**Os08g0295300 – threonine--tRNA ligase in Oryza sativa [Q6Z0N5]**

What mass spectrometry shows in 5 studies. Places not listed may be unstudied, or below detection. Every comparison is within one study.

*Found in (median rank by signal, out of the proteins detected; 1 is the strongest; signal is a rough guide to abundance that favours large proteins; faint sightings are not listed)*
• shoot (Oryza sativa with Rhizoctonia solani)	#600 of 4300 (1 study)
• shoot	#600 of 4300 (1 study)
• leaf	#840 of 7800 (3 studies, 700 to 7100)
• seed	#800 of 6000 (1 study)
• seedling	#740 of 4200 (1 study)